Title: gpx4b – Glutathione peroxidase, Danio rerio

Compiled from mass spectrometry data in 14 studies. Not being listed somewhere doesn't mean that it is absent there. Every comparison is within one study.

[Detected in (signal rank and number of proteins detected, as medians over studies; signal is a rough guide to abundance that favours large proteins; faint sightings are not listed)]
embryo [rank 750 of 7700 (1 study)]
endothelial cells [rank 450 of 2000 (1 study)]
eye [rank 540 of 2700 (1 study)]
sperm [rank 720 of 4700 (1 study)]
ventricle [rank 740 of 5000 (1 study)]
gut [rank 250 of 480 (1 study)]
liver [rank 1100 of 5200 (1 study)]
larval trunk [rank 1200 of 5700 (1 study)]
atrium [rank 1200 of 5300 (1 study)]
gastrointestinal tract [rank 680 of 1700 (1 study)]
larva [rank 1300 of 6000 (1 study)]
heart [rank 660 of 1200 (1 study)]
testis [rank 740 of 1100 (1 study)]
PAC2 cells [rank 4000 of 6400 (1 study)]

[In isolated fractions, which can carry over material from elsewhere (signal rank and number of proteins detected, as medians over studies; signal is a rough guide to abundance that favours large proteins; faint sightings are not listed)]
lens, nucleus [rank 84 of 1500 (1 study)]
lens, cortex [rank 120 of 1600 (1 study)]

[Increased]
zebrafish PAC2 embryonic cell line cultured cells | day 14 (stationary phase) vs day 8 (exponential phase) | 2.1-fold (n=4)